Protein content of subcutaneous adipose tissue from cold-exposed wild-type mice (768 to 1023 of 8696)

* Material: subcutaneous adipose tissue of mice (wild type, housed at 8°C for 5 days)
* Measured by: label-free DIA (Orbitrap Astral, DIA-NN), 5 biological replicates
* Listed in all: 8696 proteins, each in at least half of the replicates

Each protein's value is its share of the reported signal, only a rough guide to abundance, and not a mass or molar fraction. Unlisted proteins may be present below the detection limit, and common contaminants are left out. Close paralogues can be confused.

| Gene | Protein | Share (%) |
| --- | --- | --- |
| Cfb | Complement factor B | 0.015 |
| Mvp | Major vault protein | 0.015 |
| Copb1 | Coatomer subunit beta | 0.015 |
| Ap2a1 | AP-2 complex subunit alpha-1 | 0.015 |
| Asph | Aspartyl/asparaginyl beta-hydroxylase | 0.015 |
| Acot2 | Acyl-coenzyme A thioesterase 2, mitochondrial | 0.015 |
| Eif2s1 | Eukaryotic translation initiation factor 2 subunit 1 | 0.015 |
| Dnm1l | Dynamin-1-like protein | 0.015 |
| Smad2 | Mothers against decapentaplegic homolog 2 | 0.015 |
| Mpdu1 | Mannose-P-dolichol utilization defect 1 protein | 0.015 |
| QNG1 | Queuosine 5'-phosphate N-glycosylase/hydrolase | 0.015 |
| Dhrs7 | Dehydrogenase/reductase SDR family member 7 | 0.015 |
| Cfd | Complement factor D | 0.015 |
| Hnrnpl | Heterogeneous nuclear ribonucleoprotein L | 0.015 |
| Anp32b | Acidic leucine-rich nuclear phosphoprotein 32 family member B | 0.015 |
| Rab3d | Ras-related protein Rab-3D | 0.015 |
| Hagh | Hydroxyacylglutathione hydrolase, mitochondrial | 0.015 |
| Rpl23a | Large ribosomal subunit protein uL23 | 0.015 |
| Pabpc1 | Polyadenylate-binding protein 1 | 0.015 |
| Ugt2b17 | UDP-glucuronosyltransferase 2B17 | 0.015 |
| Copg1 | Coatomer subunit gamma-1 | 0.015 |
| H1-1 | Histone H1.1 | 0.015 |
| Ergic1 | Endoplasmic reticulum-Golgi intermediate compartment protein 1 | 0.015 |
| Ndufa6 | NADH dehydrogenase [ubiquinone] 1 alpha subcomplex subunit 6 | 0.015 |
| Nnmt | Nicotinamide N-methyltransferase | 0.015 |
| Cdh13 | Cadherin-13 | 0.015 |
| Tppp | Tubulin polymerization-promoting protein | 0.015 |
| Eif3m | Eukaryotic translation initiation factor 3 subunit M | 0.015 |
| Pdk4 | [Pyruvate dehydrogenase (acetyl-transferring)] kinase isozyme 4, mitochondrial | 0.015 |
| Sdhc | Succinate dehydrogenase cytochrome b560 subunit, mitochondrial | 0.015 |
| Mtch2 | Mitochondrial carrier homolog 2 | 0.014 |
| Iars2 | Isoleucine--tRNA ligase, mitochondrial | 0.014 |
| Stx12 | Syntaxin-12 | 0.014 |
| Impa1 | Inositol monophosphatase 1 | 0.014 |
| Ywhah | 14-3-3 protein eta | 0.014 |
| Atp6v1e1 | V-type proton ATPase subunit E 1 | 0.014 |
| Prx | Periaxin | 0.014 |
| Rras2 | Ras-related protein R-Ras2 | 0.014 |
| Csrp2 | Cysteine and glycine-rich protein 2 | 0.014 |
| Fmo5 | Flavin-containing monooxygenase 5 | 0.014 |
| Atp1b3 | Sodium/potassium-transporting ATPase subunit beta-3 | 0.014 |
| Lars2 | Probable leucine--tRNA ligase, mitochondrial | 0.014 |
| Hrg | Histidine-rich glycoprotein | 0.014 |
| Abcd3 | ATP-binding cassette sub-family D member 3 | 0.014 |
| Rrbp1 | Ribosome-binding protein 1 | 0.014 |
| Atp5mg | ATP synthase F(0) complex subunit g, mitochondrial | 0.014 |
| Eif2s3x | Eukaryotic translation initiation factor 2 subunit 3, X-linked | 0.014 |
| Gstt2 | Glutathione S-transferase theta-2 | 0.014 |
| Cyp4b1 | Cytochrome P450 4B1 | 0.014 |
| Uso1 | General vesicular transport factor p115 | 0.014 |
| Rpl30 | Large ribosomal subunit protein eL30 | 0.014 |
| Ap1b1 | AP-1 complex subunit beta-1 | 0.014 |
| Twf1 | Twinfilin-1 | 0.014 |
| Dnaja2 | DnaJ homolog subfamily A member 2 | 0.014 |
| Gpihbp1 | Glycosylphosphatidylinositol-anchored high density lipoprotein-binding protein 1 | 0.014 |
| Psmb6 | Proteasome subunit beta type-6 | 0.014 |
| Gdi1 | Rab GDP dissociation inhibitor alpha | 0.014 |
| Ttc7b | Tetratricopeptide repeat protein 7B | 0.014 |
| Hnrnpk | Heterogeneous nuclear ribonucleoprotein K | 0.014 |
| M6pr | Cation-dependent mannose-6-phosphate receptor | 0.014 |
| Iah1 | Isoamyl acetate-hydrolyzing esterase 1 homolog | 0.014 |
| Sbds | Ribosome maturation protein SBDS | 0.014 |
| Ndufa10 | NADH dehydrogenase [ubiquinone] 1 alpha subcomplex subunit 10, mitochondrial | 0.014 |
| Abi3 | ABI gene family member 3 | 0.014 |
| Fbxo21 | F-box only protein 21 | 0.014 |
| Hyou1 | Hypoxia up-regulated protein 1 | 0.014 |
| Ogn | Mimecan | 0.014 |
| Agpat3 | 1-acyl-sn-glycerol-3-phosphate acyltransferase gamma | 0.014 |
| Rps6ka3 | Ribosomal protein S6 kinase alpha-3 | 0.014 |
| Anp32a | Acidic leucine-rich nuclear phosphoprotein 32 family member A | 0.014 |
| Hacd2 | Very-long-chain (3R)-3-hydroxyacyl-CoA dehydratase 2 | 0.014 |
| Cct2 | T-complex protein 1 subunit beta | 0.014 |
| Kdm1a | Lysine-specific histone demethylase 1A | 0.014 |
| Metap1 | Methionine aminopeptidase 1 | 0.014 |
| Hspe1 | 10 kDa heat shock protein, mitochondrial | 0.013 |
| Get1 | Guided entry of tail-anchored proteins factor 1 | 0.013 |
| Tpt1 | Translationally-controlled tumor protein | 0.013 |
| Rbm3 | RNA-binding protein 3 | 0.013 |
| Cbr2 | Carbonyl reductase [NADPH] 2 | 0.013 |
| Srsf6 | Serine/arginine-rich splicing factor 6 | 0.013 |
| Ddx3y | ATP-dependent RNA helicase DDX3Y | 0.013 |
| Cotl1 | Coactosin-like protein | 0.013 |
| Snd1 | Staphylococcal nuclease domain-containing protein 1 | 0.013 |
| Anxa11 | Annexin A11 | 0.013 |
| Lpcat3 | Lysophospholipid acyltransferase 5 | 0.013 |
| Mlec | Malectin | 0.013 |
| Stom | Stomatin | 0.013 |
| Gpd2 | Glycerol-3-phosphate dehydrogenase, mitochondrial | 0.013 |
| Oat | Ornithine aminotransferase, mitochondrial | 0.013 |
| Atic | Bifunctional purine biosynthesis protein ATIC | 0.013 |
| Erap1 | Endoplasmic reticulum aminopeptidase 1 | 0.013 |
| Hdhd2 | Haloacid dehalogenase-like hydrolase domain-containing protein 2 | 0.013 |
| Retn | Resistin | 0.013 |
| Eif2a | Eukaryotic translation initiation factor 2A | 0.013 |
| Cct5 | T-complex protein 1 subunit epsilon | 0.013 |
| Rpl35a | Large ribosomal subunit protein eL33 | 0.013 |
| C4b | Complement C4-B | 0.013 |
| Rheb | GTP-binding protein Rheb | 0.013 |
| Asah1 | Acid ceramidase | 0.013 |
| Hk2 | Hexokinase-2 | 0.013 |
| Cct7 | T-complex protein 1 subunit eta | 0.013 |
| Ndufb6 | NADH dehydrogenase [ubiquinone] 1 beta subcomplex subunit 6 | 0.013 |
| Slc25a11 | Mitochondrial 2-oxoglutarate/malate carrier protein | 0.013 |
| Lpp | Lipoma-preferred partner homolog | 0.013 |
| Sfpq | Splicing factor, proline- and glutamine-rich | 0.013 |
| Sh3glb2 | Endophilin-B2 | 0.013 |
| Ola1 | Obg-like ATPase 1 | 0.013 |
| Sh3glb1 | Endophilin-B1 | 0.013 |
| Orm1 | Alpha-1-acid glycoprotein 1 | 0.013 |
| Acyp2 | Acylphosphatase-2 | 0.013 |
| Pdhx | Pyruvate dehydrogenase protein X component, mitochondrial | 0.013 |
| Letm1 | Mitochondrial proton/calcium exchanger protein | 0.013 |
| Cox7b | Cytochrome c oxidase subunit 7B, mitochondrial | 0.013 |
| Flot1 | Flotillin-1 | 0.013 |
| Fscn1 | Fascin | 0.013 |
| Psmd13 | 26S proteasome non-ATPase regulatory subunit 13 | 0.013 |
| Cd1d1 | Antigen-presenting glycoprotein CD1d1 | 0.013 |
| Fbln5 | Fibulin-5 | 0.013 |
| Nt5c3a | Cytosolic 5'-nucleotidase 3A | 0.013 |
| Pfkp | ATP-dependent 6-phosphofructokinase, platelet type | 0.013 |
| Sec61a1 | Protein transport protein Sec61 subunit alpha isoform 1 | 0.013 |
| Sos1 | Son of sevenless homolog 1 | 0.012 |
| Plec | Plectin | 0.012 |
| Cfl2 | Cofilin-2 | 0.012 |
| Hook3 | Protein Hook homolog 3 | 0.012 |
| Mmd | Monocyte to macrophage differentiation factor | 0.012 |
| Atp1a1 | Sodium/potassium-transporting ATPase subunit alpha-1 | 0.012 |
| Eprs1 | Bifunctional glutamate/proline--tRNA ligase | 0.012 |
| Arl6ip5 | PRA1 family protein 3 | 0.012 |
| Aldh4a1 | Delta-1-pyrroline-5-carboxylate dehydrogenase, mitochondrial | 0.012 |
| Npepps | Puromycin-sensitive aminopeptidase | 0.012 |
| Dpt | Dermatopontin | 0.012 |
| Ubr4 | E3 ubiquitin-protein ligase UBR4 | 0.012 |
| Macroh2a2 | Core histone macro-H2A.2 | 0.012 |
| Coro1c | Coronin-1C | 0.012 |
| Eepd1 | Endonuclease/exonuclease/phosphatase family domain-containing protein 1 | 0.012 |
| Mrc1 | Macrophage mannose receptor 1 | 0.012 |
| Hnrnpf | Heterogeneous nuclear ribonucleoprotein F | 0.012 |
| C9 | Complement component C9 | 0.012 |
| Capza1 | F-actin-capping protein subunit alpha-1 | 0.012 |
| Rps8 | Small ribosomal subunit protein eS8 | 0.012 |
| Nipsnap2 | Protein NipSnap homolog 2 | 0.012 |
| Ndufa9 | NADH dehydrogenase [ubiquinone] 1 alpha subcomplex subunit 9, mitochondrial | 0.012 |
| Ugt1a7 | UDP-glucuronosyltransferase 1A7 | 0.012 |
| Snx5 | Sorting nexin-5 | 0.012 |
| Hras | GTPase HRas | 0.012 |
| Nampt | Nicotinamide phosphoribosyltransferase | 0.012 |
| P04941 | Ig kappa chain V-VI region NQ2-48.2.2 | 0.012 |
| Rps12 | Small ribosomal subunit protein eS12 | 0.012 |
| Csrp1 | Cysteine and glycine-rich protein 1 | 0.012 |
| Ipo9 | Importin-9 | 0.012 |
| Ddb1 | DNA damage-binding protein 1 | 0.012 |
| Aldh3a2 | Aldehyde dehydrogenase family 3 member A2 | 0.012 |
| Eif3d | Eukaryotic translation initiation factor 3 subunit D | 0.012 |
| mt-Co3 | Cytochrome c oxidase subunit 3 | 0.012 |
| Ptbp1 | Polypyrimidine tract-binding protein 1 | 0.012 |
| Atp2a3 | Sarcoplasmic/endoplasmic reticulum calcium ATPase 3 | 0.012 |
| Oxsr1 | Serine/threonine-protein kinase OSR1 | 0.012 |
| Lpgat1 | Acyl-CoA:lysophosphatidylglycerol acyltransferase 1 | 0.012 |
| Lman1 | Protein ERGIC-53 | 0.012 |
| Naa15 | N-alpha-acetyltransferase 15, NatA auxiliary subunit | 0.012 |
| Arcn1 | Coatomer subunit delta | 0.012 |
| Uggt1 | UDP-glucose:glycoprotein glucosyltransferase 1 | 0.012 |
| Ptgr2 | Prostaglandin reductase 2 | 0.012 |
| Maob | Amine oxidase [flavin-containing] B | 0.012 |
| Eif3i | Eukaryotic translation initiation factor 3 subunit I | 0.012 |
| Smyd2 | N-lysine methyltransferase SMYD2 | 0.012 |
| Mtap | S-methyl-5'-thioadenosine phosphorylase | 0.012 |
| Crk | Adapter molecule crk | 0.012 |
| Lims2 | LIM and senescent cell antigen-like-containing domain protein 2 | 0.012 |
| Acot9 | Acyl-coenzyme A thioesterase 9, mitochondrial | 0.012 |
| Lamp2 | Lysosome-associated membrane glycoprotein 2 | 0.012 |
| Eif4g1 | Eukaryotic translation initiation factor 4 gamma 1 | 0.012 |
| Fitm2 | Acyl-coenzyme A diphosphatase FITM2 | 0.012 |
| Psmc4 | 26S proteasome regulatory subunit 6B | 0.012 |
| Ugdh | UDP-glucose 6-dehydrogenase | 0.012 |
| Gbe1 | 1,4-alpha-glucan-branching enzyme | 0.012 |
| Otub1 | Ubiquitin thioesterase OTUB1 | 0.012 |
| Cfh | Complement factor H | 0.012 |
| Snrpd3 | Small nuclear ribonucleoprotein Sm D3 | 0.011 |
| Ndufb10 | NADH dehydrogenase [ubiquinone] 1 beta subcomplex subunit 10 | 0.011 |
| Stt3a | Dolichyl-diphosphooligosaccharide--protein glycosyltransferase subunit STT3A | 0.011 |
| Ptprb | Receptor-type tyrosine-protein phosphatase beta | 0.011 |
| Itih5 | Inter-alpha-trypsin inhibitor heavy chain H5 | 0.011 |
| Palmd | Palmdelphin | 0.011 |
| Bckdha | 2-oxoisovalerate dehydrogenase subunit alpha, mitochondrial | 0.011 |
| Prkcsh | Glucosidase 2 subunit beta | 0.011 |
| Akr7a2 | Aflatoxin B1 aldehyde reductase member 2 | 0.011 |
| Txn | Thioredoxin | 0.011 |
| Hexb | Beta-hexosaminidase subunit beta | 0.011 |
| Map1lc3a | Microtubule-associated protein 1 light chain 3 alpha | 0.011 |
| Chdh | Choline dehydrogenase, mitochondrial | 0.011 |
| Abhd14b | Putative protein-lysine deacylase ABHD14B | 0.011 |
| Pitpna | Phosphatidylinositol transfer protein alpha isoform | 0.011 |
| Rpl22 | Large ribosomal subunit protein eL22 | 0.011 |
| Ppp2ca | Serine/threonine-protein phosphatase 2A catalytic subunit alpha isoform | 0.011 |
| Samm50 | Sorting and assembly machinery component 50 homolog | 0.011 |
| Ndufa11 | NADH dehydrogenase [ubiquinone] 1 alpha subcomplex subunit 11 | 0.011 |
| Dhx9 | ATP-dependent RNA helicase A | 0.011 |
| Ndufb3 | NADH dehydrogenase [ubiquinone] 1 beta subcomplex subunit 3 | 0.011 |
| Sts | Steryl-sulfatase | 0.011 |
| Acp1 | Low molecular weight phosphotyrosine protein phosphatase | 0.011 |
| Psmd5 | 26S proteasome non-ATPase regulatory subunit 5 | 0.011 |
| Acly | ATP-citrate synthase | 0.011 |
| Psmd1 | 26S proteasome non-ATPase regulatory subunit 1 | 0.011 |
| L3hypdh | Trans-L-3-hydroxyproline dehydratase | 0.011 |
| Rtcb | RNA-splicing ligase RtcB homolog | 0.011 |
| Hnrnpa1 | Heterogeneous nuclear ribonucleoprotein A1 | 0.011 |
| Pltp | Phospholipid transfer protein | 0.011 |
| Serpinf2 | Alpha-2-antiplasmin | 0.011 |
| Eps15 | Epidermal growth factor receptor substrate 15 | 0.011 |
| Mme | Neprilysin | 0.011 |
| Psmd12 | 26S proteasome non-ATPase regulatory subunit 12 | 0.011 |
| Akt2 | RAC-beta serine/threonine-protein kinase | 0.011 |
| Dst | Dystonin | 0.011 |
| Igkv6-17 | Immunoglobulin kappa chain variable 6-17 | 0.011 |
| Nagk | N-acetyl-D-glucosamine kinase | 0.011 |
| Vwf | von Willebrand factor | 0.011 |
| Ap2s1 | AP-2 complex subunit sigma | 0.011 |
| Arl6ip1 | ADP-ribosylation factor-like protein 6-interacting protein 1 | 0.011 |
| Tmed2 | Transmembrane emp24 domain-containing protein 2 | 0.011 |
| Lpin1 | Phosphatidate phosphatase LPIN1 | 0.011 |
| Vav3 | Guanine nucleotide exchange factor VAV3 | 0.011 |
| Ndufb11 | NADH dehydrogenase [ubiquinone] 1 beta subcomplex subunit 11, mitochondrial | 0.011 |
| Ptpn11 | Tyrosine-protein phosphatase non-receptor type 11 | 0.011 |
| Ncdn | Neurochondrin | 0.011 |
| Vps33b | Vacuolar protein sorting-associated protein 33B | 0.011 |
| Fabp3 | Fatty acid-binding protein, heart | 0.011 |
| Acvr1c | Activin receptor type-1C | 0.011 |
| Hdlbp | Vigilin | 0.011 |
| Pah | Phenylalanine-4-hydroxylase | 0.011 |
| Hspa2 | Heat shock-related 70 kDa protein 2 | 0.011 |
| Rab22a | Ras-related protein Rab-22A | 0.011 |
| P01631 | Ig kappa chain V-II region 26-10 | 0.011 |
| Dctn1 | Dynactin subunit 1 | 0.011 |
| Lasp1 | LIM and SH3 domain protein 1 | 0.011 |
| Gmfb | Glia maturation factor beta | 0.011 |
| Sar1a | Small COPII coat GTPase SAR1A | 0.011 |
| Cluh | Clustered mitochondria protein homolog | 0.011 |
| Sort1 | Sortilin | 0.011 |
| Psmc2 | 26S proteasome regulatory subunit 7 | 0.011 |
| Rpl3 | Large ribosomal subunit protein uL3 | 0.011 |
| Sec31a | Protein transport protein Sec31A | 0.011 |
| Eef1b | Elongation factor 1-beta | 0.011 |
| Itga6 | Integrin alpha-6 | 0.01 |
| Rnpep | Aminopeptidase B | 0.01 |
| Gbp2 | Guanylate-binding protein 2 | 0.01 |
| Psme1 | Proteasome activator complex subunit 1 | 0.01 |
| Psmb7 | Proteasome subunit beta type-7 | 0.01 |
| Itih4 | Inter alpha-trypsin inhibitor, heavy chain 4 | 0.01 |
| Tsnax | Translin-associated protein X | 0.01 |
| Scn7a | Sodium channel protein type 7 subunit alpha | 0.01 |
| Rgn | Regucalcin | 0.01 |
| Gale | UDP-glucose 4-epimerase | 0.01 |
| Rab3gap1 | Rab3 GTPase-activating protein catalytic subunit | 0.01 |
| Psmb5 | Proteasome subunit beta type-5 | 0.01 |